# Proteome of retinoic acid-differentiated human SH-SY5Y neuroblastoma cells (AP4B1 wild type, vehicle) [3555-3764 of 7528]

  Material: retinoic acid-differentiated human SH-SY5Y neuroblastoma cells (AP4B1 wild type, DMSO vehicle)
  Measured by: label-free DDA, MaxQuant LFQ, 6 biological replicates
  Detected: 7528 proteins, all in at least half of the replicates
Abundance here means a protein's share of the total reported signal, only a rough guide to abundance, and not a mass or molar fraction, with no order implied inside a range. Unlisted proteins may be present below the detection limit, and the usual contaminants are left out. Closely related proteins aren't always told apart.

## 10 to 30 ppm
Aladin (AAAS); Alanyl-tRNA editing protein Aarsd1 (AARSD1); 4-aminobutyrate aminotransferase, mitochondrial (ABAT); Adipose-secreted signaling protein (ADISSP); Aldehyde dehydrogenase family 16 member A1 (ALDH16A1); Retinaldehyde dehydrogenase 3 (ALDH1A3); Delta-1-pyrroline-5-carboxylate dehydrogenase, mitochondrial (ALDH4A1); GDP-Man:Man(3)GlcNAc(2)-PP-Dol alpha-1,2-mannosyltransferase (ALG11); AMP deaminase 2 (AMPD2); Ankyrin repeat and LEM domain-containing protein 2 (ANKLE2); Aprataxin (APTX); Arfaptin-2 (ARFIP2).
E3 ubiquitin-protein ligase ARIH1 (ARIH1); ADP-ribosylation factor-like protein 5B (ARL5B); ADP-ribosylation factor-like protein 6 (ARL6); Armadillo repeat-containing protein 1 (ARMC1); Armadillo repeat-containing X-linked protein 3 (ARMCX3); Serine-protein kinase ATM (ATM); Plasma membrane calcium-transporting ATPase 4 (ATP2B4); BAG family molecular chaperone regulator 1 (BAG1); Bromodomain adjacent to zinc finger domain protein 2A (BAZ2A); Breast cancer anti-estrogen resistance protein 1 (BCAR1); 2-oxoisovalerate dehydrogenase subunit beta, mitochondrial (BCKDHB); Breakpoint cluster region protein (BCR).
Biorientation of chromosomes in cell division protein 1-like 1 (BOD1L1); Bromodomain-containing protein 3 (BRD3); TATA-binding protein-associated factor 172 (BTAF1); Uncharacterized protein C11orf98 (C11orf98); Guided entry of tail-anchored proteins factor CAMLG (CAMLG); Mitochondrial potassium channel (CCDC51); Coiled-coil domain-containing protein 92 (CCDC92); Mitochondrial intermembrane space import and assembly protein 40 (CHCHD4); Protein CMSS1 (CMSS1); Protein canopy homolog 4 (CNPY4); Cleavage and polyadenylation specificity factor subunit 4 (CPSF4); Cartilage-associated protein (CRTAP).
CTTNBP2 N-terminal-like protein (CTTNBP2NL); ATP-dependent RNA helicase DDX24 (DDX24); Derlin-2 (DERL2); DnaJ homolog subfamily A member 3, mitochondrial (DNAJA3); Dedicator of cytokinesis protein 6 (DOCK6); Etoposide-induced protein 2.4 homolog (EI24); Engulfment and cell motility protein 2 (ELMO2); DNA excision repair protein ERCC-6-like (ERCC6L); Protein FAM76B (FAM76B); Fibulin-1 (FBLN1); Fibronectin type-III domain-containing protein 3A (FNDC3A); Tissue alpha-L-fucosidase (FUCA1).
Glutamine amidotransferase-like class 1 domain-containing protein 1 (GATD1); Glutaryl-CoA dehydrogenase, mitochondrial (GCDH); Ribosome-releasing factor 2, mitochondrial (GFM2); Golgi phosphoprotein 3-like (GOLPH3L); Vesicle transport protein GOT1B (GOLT1B); G-patch domain and KOW motifs-containing protein (GPKOW); Golgi pH regulator A (GPR89A/GPR89B); G-protein-signaling modulator 1 (GPSM1); Alanine aminotransferase 2 (GPT2); Protein Aster-A (GRAMD1A); Beta-adrenergic receptor kinase 1 (GRK2); Glutamate-rich WD repeat-containing protein 1 (GRWD1).
Heme-binding protein 1 (HEBP1); Hexokinase-2 (HK2); HCLS1-binding protein 3 (HS1BP3); Checkpoint protein HUS1 (HUS1); Little elongation complex subunit 1 (ICE1); Isocitrate dehydrogenase [NAD] subunit gamma, mitochondrial (IDH3G); Scaffold protein ILK (ILK); Integrator complex subunit 12 (INTS12); Importin-11 (IPO11); Interferon regulatory factor 2-binding protein 1 (IRF2BP1); Protein Jumonji (JARID2); Dyslexia-associated protein KIAA0319-like protein (KIAA0319L).
Kelch-like protein 12 (KLHL12); L-2-hydroxyglutarate dehydrogenase, mitochondrial (L2HGDH); Leucine--tRNA ligase, mitochondrial (LARS2); VIP36-like protein (LMAN2L); Lipase maturation factor 2 (LMF2); Lysophosphatidylcholine acyltransferase 1 (LPCAT1); Alpha-2-macroglobulin receptor-associated protein (LRPAP1); E3 ubiquitin-protein ligase LRSAM1 (LRSAM1); E3 ubiquitin-protein ligase listerin (LTN1); Leucine zipper transcription factor-like protein 1 (LZTFL1); Transcription factor MafG (MAFG); Lysosomal alpha-mannosidase (MAN2B1).
Microtubule-associated protein 1A (MAP1A); Methyl-CpG-binding domain protein 3 (MBD3); Mini-chromosome maintenance complex-binding protein (MCMBP); Mediator of RNA polymerase II transcription subunit 13 (MED13); Mediator of RNA polymerase II transcription subunit 29 (MED29); Protein MEMO1 (MEMO1); 7SK snRNA methylphosphate capping enzyme (MEPCE); tRNA N(3)-cytidine methyltransferase METTL2B (METTL2B); ATPase MORC2 (MORC2); Large ribosomal subunit protein bL17m (MRPL17); Large ribosomal subunit protein bL27m (MRPL27); Large ribosomal subunit protein mL40 (MRPL40).
Large ribosomal subunit protein mL55 (MRPL55); Large ribosomal subunit protein mL62 (MRPL58); Small ribosomal subunit protein uS14m (MRPS14); Unconventional myosin-Va (MYO5A); Nuclear cap-binding protein subunit 3 (NCBP3); NADH dehydrogenase [ubiquinone] 1 beta subcomplex subunit 1 (NDUFB1); NADH dehydrogenase [ubiquinone] 1 beta subcomplex subunit 6 (NDUFB6); NADH dehydrogenase [ubiquinone] 1 beta subcomplex subunit 8, mitochondrial (NDUFB8); NADH dehydrogenase [ubiquinone] 1 subunit C1, mitochondrial (NDUFC1/KIF26B); NF-kappa-B inhibitor epsilon (NFKBIE); Non-homologous end-joining factor 1 (NHEJ1); Protein Niban 2 (NIBAN2).
U3 small nucleolar RNA-associated protein NOL7 (NOL7); Neurogranin (NRGN); Histone-lysine N-methyltransferase NSD2 (NSD2); Tudor-interacting repair regulator protein (NUDT16L1); Acyl-coenzyme A diphosphatase NUDT19 (NUDT19); Kinetochore protein Nuf2 (NUF2); Numb-like protein (NUMBL); Nucleoporin Nup37 (NUP37); Nucleoredoxin (NXN); NTF2-related export protein 2 (NXT2); Protein odr-4 homolog (ODR4); tRNA N6-adenosine threonylcarbamoyltransferase (OSGEP).
Ubiquitin thioesterase otulin (OTULIN); Partitioning defective 3 homolog (PARD3); Protocadherin beta-9 (PCDHB9); Choline-phosphate cytidylyltransferase A (PCYT1A); PDZ and LIM domain protein 1 (PDLIM1); Peroxisomal targeting signal 1 receptor (PEX5); Polyhomeotic-like protein 1 (PHC1); Phosphatidylinositol 3-kinase regulatory subunit beta (PIK3R2); Cytoplasmic phosphatidylinositol transfer protein 1 (PITPNC1); Protein O-glucosyltransferase 2 (POGLUT2); DNA polymerase delta subunit 3 (POLD3); DNA-directed RNA polymerase III subunit RPC1 (POLR3A).
Neurabin-1 (PPP1R9A); Serine/threonine-protein phosphatase 2A 65 kDa regulatory subunit A beta isoform (PPP2R1B); Serine/threonine-protein phosphatase 6 regulatory subunit 2 (PPP6R2); 5'-AMP-activated protein kinase catalytic subunit alpha-2 (PRKAA2); Ras-related protein Rab-24 (RAB24); Ras-related protein Rab-8B (RAB8B); Geranylgeranyl transferase type-2 subunit alpha (RABGGTA); Rac GTPase-activating protein 1 (RACGAP1); Ras GTPase-activating protein 1 (RASA1); Putative RNA-binding protein 15B (RBM15B); RNA-binding protein 34 (RBM34); RCC1-like G exchanging factor-like protein (RCC1L).
Retinol dehydrogenase 13 (RDH13); Retinol dehydrogenase 14 (RDH14); Receptor expression-enhancing protein 4 (REEP4); Rho-related BTB domain-containing protein 3 (RHOBTB3); Regulator of microtubule dynamics protein 3 (RMDN3); RING-box protein 2 (RNF7); Regulation of nuclear pre-mRNA domain-containing protein 2 (RPRD2); Regulatory-associated protein of mTOR (RPTOR); Replication termination factor 2 (RTF2); Retinoic acid receptor RXR-beta (RXRB); Sacsin (SACS); Histone deacetylase complex subunit SAP30 (SAP30).
Selenocysteine lyase (SCLY); Short coiled-coil protein (SCOC); Succinate dehydrogenase [ubiquinone] cytochrome b small subunit, mitochondrial (SDHD); Sentrin-specific protease 3 (SENP3); SH3 domain-binding protein 5-like (SH3BP5L); NAD-dependent protein deacylase sirtuin-5, mitochondrial (SIRT5); SLAIN motif-containing protein 2 (SLAIN2); Kanadaptin (SLC4A1AP); Structural maintenance of chromosomes protein 6 (SMC6); Serine/threonine-protein kinase SMG1 (SMG1); Small integral membrane protein 11 (SMIM11); Sorting nexin-17 (SNX17).
Sorting nexin-18 (SNX18); Sorting nexin-5 (SNX5); Transcription factor SOX-11 (SOX11); SRSF protein kinase 1 (SRPK1); Cohesin subunit SA-1 (STAG1); Signal transducing adapter molecule 2 (STAM2); Stathmin-3 (STMN3); Syntaxin-10 (STX10); Transcription elongation factor SPT4 (SUPT4H1); Surfeit locus protein 1 (SURF1); Switch-associated protein 70 (SWAP70); Tyrosine-protein kinase SYK (SYK).
Nesprin-1 (SYNE1); Synaptogyrin-3 (SYNGR3); Synaptotagmin-11 (SYT11); Transcription initiation factor TFIID subunit 10 (TAF10); Threonine--tRNA ligase, mitochondrial (TARS2); Transcriptional enhancer factor TEF-1 (TEAD1); Teneurin-4 (TENM4); Mitochondrial import inner membrane translocase subunit Tim10 B (TIMM10B); Mitochondrial import inner membrane translocase subunit Tim23 (TIMM23/TIMM23B); Serine/threonine-protein kinase tousled-like 2 (TLK2); Voltage-gated monoatomic cation channel TMEM109 (TMEM109); Transmembrane protein 181 (TMEM181).
TATA element modulatory factor (TMF1); Target of Myb1 membrane trafficking protein (TOM1); TNF receptor-associated factor 6 (TRAF6); tRNA (guanine(37)-N(1))-methyltransferase (TRMT5); Testis-specific Y-encoded-like protein 5 (TSPYL5); Tetratricopeptide repeat protein 9C (TTC9C); Thioredoxin-like protein 4A (TXNL4A); Ubiquitin-conjugating enzyme E2 S (UBE2S); Ubiquitin-conjugating enzyme E2 Z (UBE2Z); Protein unc-119 homolog B (UNC119B); Nucleolar pre-ribosomal-associated protein 1 (URB1); Probable U3 small nucleolar RNA-associated protein 11 (UTP11).
Syndetin (VPS50); WAS/WASL-interacting protein family member 3 (WIPF3); Pre-mRNA-splicing factor SYF1 (XAB2); Protein YIF1A (YIF1A); Threonylcarbamoyl-AMP synthase (YRDC); AN1-type zinc finger protein 6 (ZFAND6).